## YFP-PAD4 co-immunoprecipitation from immune-activated Arabidopsis thaliana rosette leaves, compared with YFP alone

PAD4 is a lipase-like protein that forms a heterodimer with EDS1 and, together with ADR1-family helper NLRs, drives resistance triggered by intracellular TIR-domain immune receptors. Rosette leaves were infiltrated with Pseudomonas fluorescens Pf0-1 delivering the effector AvrRps4, which activates effector-triggered immunity, and harvested 6 hours later. YFP-tagged PAD4, expressed from its own promoter in a pad4 sag101 double mutant, was captured on GFP-trap beads. Free YFP expressed from the 35S promoter in Col-0 plants served as the background control.

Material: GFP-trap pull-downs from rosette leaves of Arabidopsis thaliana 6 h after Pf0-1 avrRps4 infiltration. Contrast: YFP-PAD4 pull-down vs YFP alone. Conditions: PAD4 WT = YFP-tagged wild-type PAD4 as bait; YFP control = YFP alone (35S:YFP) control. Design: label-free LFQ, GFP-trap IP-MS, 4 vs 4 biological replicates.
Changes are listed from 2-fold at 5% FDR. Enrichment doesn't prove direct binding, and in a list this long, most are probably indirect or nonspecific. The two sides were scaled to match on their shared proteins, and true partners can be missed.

Of 887 proteins compared, 178 were enriched.

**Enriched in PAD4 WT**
Gene or accession	Protein id	Name	Factor
PAD4	Q9S745	Lipase-like PAD4	47000-fold
EDS1	Q9SU72	Protein EDS1	140-fold
HSP90-1	P27323	Heat shock protein 90-1	30-fold
PLC2	Q39033	Phosphoinositide phospholipase C 2	18-fold
ATJ2	P42825	Chaperone protein dnaJ 2	16-fold
MMT1	Q9LTB2	Methionine S-methyltransferase	16-fold
ndhH	P56753	NAD(P)H-quinone oxidoreductase subunit H, chloroplastic	16-fold
PSAK	Q9SUI5	Photosystem I reaction center subunit psaK, chloroplastic	13-fold
HR4	Q9SCS6	RPW8-like protein 4	12-fold
OST48	Q944K2	Dolichyl-diphosphooligosaccharide--protein glycosyltransferase 48 kDa subunit	12-fold
SPP2	Q9SJ66	Probable sucrose-phosphatase 2	11-fold
RER4	Q94CJ5	Protein RETICULATA-RELATED 4, chloroplastic	9.7-fold
At1g73110	AT1G73110	P-loop containing nucleoside triphosphate hydrolases superfamily protein	9.6-fold
IOS1	Q9C8I6	LRR receptor-like serine/threonine-protein kinase IOS1	9-fold
At1g05150	O23052	Uncharacterized TPR repeat-containing protein At1g05150	8.8-fold
PAL1	P35510	Phenylalanine ammonia-lyase 1	8.2-fold
LHCB1.3	P04778	Chlorophyll a-b binding protein 1, chloroplastic	7-fold
PMD2	Q9SHJ6	Peroxisomal and mitochondrial division factor 2	6.9-fold
At1g52360	Q9C827	Coatomer subunit beta'-2	6.4-fold
CDKA-1	P24100	Cyclin-dependent kinase A-1	6.3-fold
ADR2	Q9C7X0	Disease resistance protein ADR2	6.1-fold
AT1G04530.1	AT1G04530.1	Tetratricopeptide repeat (TPR)-like superfamily protein	5.8-fold
EMB1467	Q9FGI6	NADH dehydrogenase [ubiquinone] iron-sulfur protein 1, mitochondrial	5.8-fold
RIN1	Q9FMR9	RuvB-like protein 1	5.5-fold
ATPD	Q9SSS9	ATP synthase subunit delta, chloroplastic	5.5-fold
AT4G17140.1	AT4G17140.1	pleckstrin homology (PH) domain-containing protein	5.5-fold
AT5G41750	AT5G41750	Disease resistance protein (TIR-NBS-LRR class) family	5.4-fold
REC1	F4HS99	Protein REDUCED CHLOROPLAST COVERAGE 1	5.4-fold
P67	Q8GWE0	Pentatricopeptide repeat-containing protein At4g16390, chloroplastic	5.2-fold
CRK36	Q9XEC6	Cysteine-rich receptor-like protein kinase 36	5.2-fold
WLIM2B	Q9M047	LIM domain-containing protein WLIM2b	5.2-fold
At1g66090	AT1G66090	Disease resistance protein (TIR-NBS class)	5.2-fold
RPP8	Q8W4J9	Disease resistance protein RPP8	5.1-fold
ARASP	O80885	Membrane metalloprotease ARASP, chloroplastic	5.1-fold
At5g42220	AT5G42220	Ubiquitin-like superfamily protein	4.9-fold
AT4G39960.1	AT4G39960.1	Molecular chaperone Hsp40/DnaJ family protein	4.9-fold
SEC31B	Q8L611	Protein transport protein SEC31 homolog B	4.8-fold
AT1G80030	AT1G80030	Molecular chaperone Hsp40/DnaJ family protein	4.7-fold
AT3G07480.1	AT3G07480.1	2Fe-2S ferredoxin-like superfamily protein	4.7-fold
atpF	P56759	ATP synthase subunit b, chloroplastic	4.6-fold
PTI11	Q8H1G6	PTI1-like tyrosine-protein kinase 1	4.5-fold
VEP1	Q9STX2	3-oxo-Delta(4,5)-steroid 5-beta-reductase	4.5-fold
RPT5A/RPT5B	Q9SEI2	26S proteasome regulatory subunit 6A homolog A	4.4-fold
AT2G23670.1	AT2G23670.1	homolog of Synechocystis YCF37	4.3-fold
BIG	Q9SRU2	Auxin transport protein BIG	4.1-fold
P23-1	Q8L7U4	Co-chaperone protein p23-1	4.1-fold
MPT3	Q9FMU6	Mitochondrial phosphate carrier protein 3, mitochondrial	4.1-fold
HIR3	Q9SRH6	Hypersensitive-induced response protein 3	4-fold
BGLU26	O64883	Beta-glucosidase 26, peroxisomal	4-fold
FKBP17-2	Q9LDY5	Peptidyl-prolyl cis-trans isomerase FKBP17-2, chloroplastic	3.9-fold
LHCB3	Q9S7M0	Chlorophyll a-b binding protein 3, chloroplastic	3.8-fold
HSP90-2/HSP90-3/HSP90-4	P55737	Heat shock protein 90-2	3.8-fold
PREP1	Q9LJL3	Presequence protease 1, chloroplastic/mitochondrial	3.7-fold
PHS1	Q9LIB2	Alpha-glucan phosphorylase 1	3.7-fold
accD	P56765	Acetyl-coenzyme A carboxylase carboxyl transferase subunit beta, chloroplastic	3.7-fold
STR4	Q9M158	Rhodanese-like domain-containing protein 4, chloroplastic	3.6-fold
At1g29350	AT1G29350	Kinase-related protein of unknown function (DUF1296)	3.6-fold
AT3G13060	AT3G13060	evolutionarily conserved C-terminal region 5	3.6-fold
AT4G16450.2	AT4G16450.2	unknown protein	3.5-fold
atpB	P19366	ATP synthase subunit beta, chloroplastic	3.4-fold
PAT	Q9SIE1	Bifunctional aspartate aminotransferase and glutamate/aspartate-prephenate aminotransferase	3.3-fold
PIP2-1	P43286	Aquaporin PIP2-1	3.3-fold
GDH2	Q38946	Glutamate dehydrogenase 2	3.3-fold
At5g19370	Q93WI0	Rhodanese-like/PpiC domain-containing protein 12, chloroplastic	3.3-fold
TPS7	Q9LMI0	Probable alpha,alpha-trehalose-phosphate synthase [UDP-forming] 7	3.2-fold
At2g25520	Q9SKJ7	Probable sugar phosphate/phosphate translocator At2g25520	3.2-fold
TIF3C1	O49160	Eukaryotic translation initiation factor 3 subunit C	3.1-fold
At2g21960	AT2G21960	unknown protein	3.1-fold
PSAG	Q9S7N7	Photosystem I reaction center subunit V, chloroplastic	3.1-fold
At2g19940	Q93Z70	Probable N-acetyl-gamma-glutamyl-phosphate reductase, chloroplastic	3.1-fold
ISPG	F4K0E8	4-hydroxy-3-methylbut-2-en-1-yl diphosphate synthase (ferredoxin), chloroplastic	3-fold
HSP90-6	F4JFN3	Heat shock protein 90-6, mitochondrial	3-fold
MSD1	O81235	Superoxide dismutase [Mn] 1, mitochondrial	3-fold
ANN1	Q9SYT0	Annexin D1	3-fold
At4g32260	AT4G32260	ATPase, F0 complex, subunit B/B, bacterial/chloroplast	3-fold
TIC110	Q8LPR9	Protein TIC110, chloroplastic	2.9-fold
AHA2	P19456	ATPase 2, plasma membrane-type	2.8-fold
AT3G63160.1	AT3G63160.1	FUNCTIONS IN: molecular_function unknown	2.8-fold
At5g05010	Q93Y22	Coatomer subunit delta	2.8-fold
RPN2	Q93Z16	Dolichyl-diphosphooligosaccharide--protein glycosyltransferase subunit 2	2.7-fold
BOU	Q93XM7	Mitochondrial carnitine/acylcarnitine carrier-like protein	2.7-fold
At3g52300	Q9FT52	ATP synthase subunit d, mitochondrial	2.7-fold
RPT2A/RPT2B	Q9SZD4	26S proteasome regulatory subunit 4 homolog A	2.7-fold
CUL1	Q94AH6	Cullin-1	2.7-fold
RECA	Q39199	DNA repair protein recA homolog 1, chloroplastic	2.6-fold
PUMP5	Q9SJY5	Mitochondrial uncoupling protein 5	2.6-fold
NHL3	Q9FNH6	NDR1/HIN1-like protein 3	2.6-fold
RPT4B/RPT4A	Q9MAK9	26S proteasome regulatory subunit S10B homolog B	2.5-fold
AT5G38660	AT5G38660	acclimation of photosynthesis to environment	2.5-fold
HCF244	O65502	Protein HIGH CHLOROPHYLL FLUORESCENCE PHENOTYPE 244, chloroplastic	2.5-fold
BIG3	Q9LPC5	Brefeldin A-inhibited guanine nucleotide-exchange protein 3	2.5-fold
atpE	P09468	ATP synthase epsilon chain, chloroplastic	2.5-fold
TIM23-2	Q38820	Mitochondrial import inner membrane translocase subunit TIM23-2	2.5-fold
MPC4	O49636	Mitochondrial pyruvate carrier 4	2.4-fold
NAD7	P93306	NADH dehydrogenase [ubiquinone] iron-sulfur protein 2	2.4-fold
UCR1-1/UCR1-2	Q94JS0	Cytochrome b-c1 complex subunit Rieske-1, mitochondrial	2.4-fold
VHA-B1/VHA-B3	P11574	V-type proton ATPase subunit B1	2.4-fold
GSTF9	O80852	Glutathione S-transferase F9	2.4-fold
CLPD	P42762	Chaperone protein ClpD, chloroplastic	2.4-fold
IQM1	O82645	IQ domain-containing protein IQM1	2.4-fold
At5g14910	AT5G14910	Heavy metal transport/detoxification superfamily protein	2.4-fold
SOBIR1	Q9SKB2	Leucine-rich repeat receptor-like serine/threonine/tyrosine-protein kinase SOBIR1	2.4-fold
PGRL1A	Q8H112	PGR5-like protein 1A, chloroplastic	2.4-fold
CAC3	Q9LD43	Acetyl-coenzyme A carboxylase carboxyl transferase subunit alpha, chloroplastic	2.4-fold
KEA1	Q9ZTZ7	K(+) efflux antiporter 1, chloroplastic	2.3-fold
AT5G66200.1	AT5G66200.1	armadillo repeat only 2	2.3-fold
GSTF7	Q9SRY5	Glutathione S-transferase F7	2.3-fold
TUFA	P17745	Elongation factor Tu, chloroplastic	2.3-fold
At1g30630	Q9SA78	Coatomer subunit epsilon-1	2.3-fold
petC	Q9ZR03	Cytochrome b6-f complex iron-sulfur subunit, chloroplastic	2.3-fold
AT1G52730	AT1G52730	Transducin/WD40 repeat-like superfamily protein	2.3-fold
AT1G09932	AT1G09932	Phosphoglycerate mutase family protein	2.3-fold
ATPC	Q96250	ATP synthase subunit gamma, mitochondrial	2.3-fold
AT4G22690	AT4G22690	cytochrome P450, family 706, subfamily A, polypeptide 2	2.3-fold
At4g31480	Q9SV21	Coatomer subunit beta-1	2.2-fold
ASP5	P46248	Aspartate aminotransferase, chloroplastic	2.2-fold
GRF1	P42643	14-3-3-like protein GF14 chi	2.2-fold
AT5G66420	AT5G66420	LOCATED IN: cellular_component unknown	2.2-fold
LHCA3	Q9SY97	Photosystem I chlorophyll a/b-binding protein 3-1, chloroplastic	2.2-fold
At4g12830	AT4G12830	alpha/beta-Hydrolases superfamily protein	2.2-fold
LACS9	Q9CAP8	Long chain acyl-CoA synthetase 9, chloroplastic	2.2-fold
AT5G55610	AT5G55610	unknown protein	2.2-fold
PDX2	Q8LAD0	Probable pyridoxal 5'-phosphate synthase subunit PDX2	2.2-fold
OHP2	Q9FEC1	Light-harvesting complex-like protein OHP2, chloroplastic	2.2-fold
FBA1	Q9SJU4	Fructose-bisphosphate aldolase 1, chloroplastic	2.2-fold
LHCA4	P27521	Chlorophyll a-b binding protein 4, chloroplastic	2.1-fold
AHA11	Q9LV11	ATPase 11, plasma membrane-type	2.1-fold
At2g21390	Q9SJT9	Coatomer subunit alpha-2	2.1-fold
At1g22280	Q9LME4	Probable protein phosphatase 2C 9	2.1-fold
LHCB4.3	Q9S7W1	Chlorophyll a-b binding protein CP29.3, chloroplastic	2.1-fold
ABCG36	Q9XIE2	ABC transporter G family member 36	2.1-fold
PIP2-6	Q9ZV07	Probable aquaporin PIP2-6	2.1-fold
ILA	F4I893	Protein ILITYHIA	2.1-fold
CSP41B	Q9SA52	Chloroplast stem-loop binding protein of 41 kDa b, chloroplastic	2.1-fold
LHCB5	Q9XF89	Chlorophyll a-b binding protein CP26, chloroplastic	2.1-fold
BCA1	P27140	Beta carbonic anhydrase 1, chloroplastic	2.1-fold
DPE1	Q9LV91	4-alpha-glucanotransferase DPE1, chloroplastic/amyloplastic	2.1-fold
At1g02150	Q8LPS6	Pentatricopeptide repeat-containing protein At1g02150	2.1-fold
GSTU19	Q9ZRW8	Glutathione S-transferase U19	2.1-fold
RACK1A	O24456	Small ribosomal subunit protein RACK1z	2.1-fold
At3g19950	Q8LPN7	E3 ubiquitin-protein ligase RING1-like	2-fold
ADNT1	O04619	Mitochondrial adenine nucleotide transporter ADNT1	2-fold
FTSH5	Q9FH02	ATP-dependent zinc metalloprotease FTSH 5, chloroplastic	2-fold
GAPB	P25857	Glyceraldehyde-3-phosphate dehydrogenase GAPB, chloroplastic	2-fold
AT3G01060	AT3G01060	unknown protein	2-fold
STR10	Q9SR92	Rhodanese-like domain-containing protein 10	2-fold
LHCA2	Q9SYW8	Photosystem I chlorophyll a/b-binding protein 2, chloroplastic	2-fold

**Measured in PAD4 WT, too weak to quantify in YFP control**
Gene name	Protein id	Name	Replicates detected
AT1G52510	AT1G52510	alpha/beta-Hydrolases superfamily protein	4/4
PSAH2/PSAH1	Q9SUI6	Photosystem I reaction center subunit VI-2, chloroplastic	4/4
At5g25930	AT5G25930	Protein kinase family protein with leucine-rich repeat domain	4/4
PSAO	Q949Q5	Photosystem I subunit O	4/4
At2g34970	AT2G34970	Trimeric LpxA-like enzyme	4/4
RPL17B/RPL17A	P51413	Large ribosomal subunit protein uL22y	4/4
At3g21080	AT3G21080	ABC transporter-related	4/4
At4g11170	O82500	Putative disease resistance protein At4g11170	4/4
ASP1	P46643	Aspartate aminotransferase, mitochondrial	4/4
ndhI	P56755	NAD(P)H-quinone oxidoreductase subunit I, chloroplastic	4/4
GSH2	P46416	Glutathione synthetase, chloroplastic	4/4
DJA6	Q9SJZ7	Chaperone protein dnaJ A6, chloroplastic	4/4
AT1G24300	AT1G24300	GYF domain-containing protein	4/4
RPP5	F4JNB7	Disease resistance protein RPP5	4/4
VSR4/VSR3	Q56ZQ3	Vacuolar-sorting receptor 4	4/4
LHCA5	Q9C639	Photosystem I chlorophyll a/b-binding protein 5, chloroplastic	4/4
RACK1C	Q9LV28	Small ribosomal subunit protein RACK1x	4/4
UCRY	Q94K78	Cytochrome b-c1 complex subunit 10, mitochondrial	4/4
ICS1	Q9S7H8	Isochorismate synthase 1, chloroplastic	4/4
At1g07440	P0DKI3	Tropinone reductase homolog At1g07440	4/4
FLAP1	Q8RWI0	FLUCTUATING-LIGHT-ACCLIMATION protein 1, chloroplastic	4/4
GATB	Q9FV81	Glutamyl-tRNA(Gln) amidotransferase subunit B, chloroplastic/mitochondrial	4/4
At1g51820/At3g21340	C0LGG3	Probable LRR receptor-like serine/threonine-protein kinase At1g51820	4/4
GRF10	P48347	14-3-3-like protein GF14 epsilon	4/4
UGT76B1	Q9C768	UDP-glycosyltransferase 76B1	4/4
AT3G07810	AT3G07810	RNA-binding (RRM/RBD/RNP motifs) family protein	4/4
OR	Q9FKF4	Protein ORANGE, chloroplastic	4/4
FAX1	Q93V66	Protein FATTY ACID EXPORT 1, chloroplastic	4/4
At1g14345	AT1G14345	NAD(P)-linked oxidoreductase superfamily protein	4/4
GRF2	Q01525	14-3-3-like protein GF14 omega	4/4
At5g38990/At5g39000	Q9FID9	Probable receptor-like protein kinase At5g38990	4/4

EDS1 is the most strongly co-enriched partner, as expected for the EDS1-PAD4 heterodimer. It is joined by immune-related proteins such as the TIR-NBS-LRR protein At5g41750, At4g11170, RPW8-like HR4, ADR2, phospholipase C2, IOS1 and HSP90-1. Many abundant chloroplast proteins (PSAK, LHCB1.3, ndhH) are also enriched and may reflect background binding, and the control plants differ in genetic background from the bait lines.